alt Aluminum tubes, isoform G, Drosophila melanogaster

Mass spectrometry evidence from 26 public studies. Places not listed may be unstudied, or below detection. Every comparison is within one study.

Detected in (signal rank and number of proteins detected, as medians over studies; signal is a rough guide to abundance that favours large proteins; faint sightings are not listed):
* male accessory gland; no. 72 of 1500 (1 study)
* trachea; no. 99 of 700 (1 study)
* embryo; no. 240 of 1600 (1 study)
* prepupa; no. 540 of 6900 (1 study)
* whole body; no. 400 of 3100 (3 studies, 310 to 1700)
* S2R+ cells; no. 500 of 4200 (1 study)
* S2 cells (Drosophila melanogaster with Cricket paralysis virus); no. 290 of 1400 (1 study)
* flight muscle; no. 420 of 2200 (1 study)
* midgut; no. 390 of 1900 (2 studies, 54 to 730)
* S2 cells; no. 330 of 1400 (1 study)
* testis; no. 770 of 5700 (1 study)
* larva; no. 750 of 5100 (2 studies, 600 to 890)
* head; no. 870 of 5300 (3 studies, 280 to 1400)
* female reproductive tract; no. 680 of 1700 (1 study)

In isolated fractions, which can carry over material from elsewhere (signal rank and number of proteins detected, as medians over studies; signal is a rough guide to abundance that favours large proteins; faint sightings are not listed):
* S2 cells, lipid droplets; no. 150 of 4100 (1 study)
* embryo, nucleus; no. 220 of 3600 (1 study)
* Kc167 cells, nucleus; no. 260 of 3600 (1 study)
* L2-4 cells, final pellet; no. 260 of 3300 (1 study)
* L2-4 cells, membranes; no. 390 of 3900 (1 study)
* L2-4 cells, chromatin; no. 630 of 3400 (1 study)
* L2-4 cells, soluble nuclear extract; no. 750 of 3800 (1 study)

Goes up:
* POLγ exonuclease-deficient mtDNA mutator vs tamas wild-type control [fat body of third instar Drosophila melanogaster larvae]: 1.6x (n=4)
* P. entomophila infection (6 h) vs uninfected [dissected guts of adult male Drosophila melanogaster]: 1.8x (n=5)
* P. entomophila infection (16 h) vs uninfected [dissected guts of adult male Drosophila melanogaster]: 1.9x (n=5)
* P. entomophila infection (16 h) vs uninfected [dissected guts of adult female Drosophila melanogaster]: 2.2x (n=5)
* salm knockdown vs wild type [indirect flight muscles of adult Drosophila melanogaster]: 1.9x (n=2)

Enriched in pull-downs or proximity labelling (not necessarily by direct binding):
* Golgi Mgat2-TurboID vs lacZ without TurboID [NeutrAvidin pull-downs of biotinylated proteins from fat body of Drosophila melanogaster larvae 6 h after wing imaginal disc ablation]: 2.1x (n=3)
* cytosolic V5-TurboID vs lacZ without TurboID [NeutrAvidin pull-downs of biotinylated proteins from fat body of Drosophila melanogaster larvae 6 h after wing imaginal disc ablation]: 26x (n=3)
* cytosolic V5-TurboID vs lacZ without TurboID [NeutrAvidin pull-downs of biotinylated proteins from fat body of Drosophila melanogaster larvae 0 h after wing imaginal disc ablation]: 32x (n=3)
* Golgi Mgat2-TurboID vs lacZ without TurboID [NeutrAvidin pull-downs of biotinylated proteins from fat body of non-ablated Drosophila melanogaster larvae, sampled at the 0 h time point]: 3.4x (n=3); this study has 2 more such comparisons
* double-stranded ISD vs single-stranded ISD DNA [nucleic acid affinity pull-downs from lysates of Drosophila melanogaster S2 cells]: 3.9x (n=3)
* anti-RPII215 IP vs control IgG IP, untreated cells [immunoprecipitates from Drosophila melanogaster S2 cells]: 6.6x (n=6)
* SmD3::HA pull-down vs no-tag control [anti-HA pull-downs from wing imaginal discs of third-instar Drosophila melanogaster larvae]: 3.1x (n=4)

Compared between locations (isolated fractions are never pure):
* jump muscle vs flight muscle [Drosophila melanogaster]: 1.4x higher (n=2)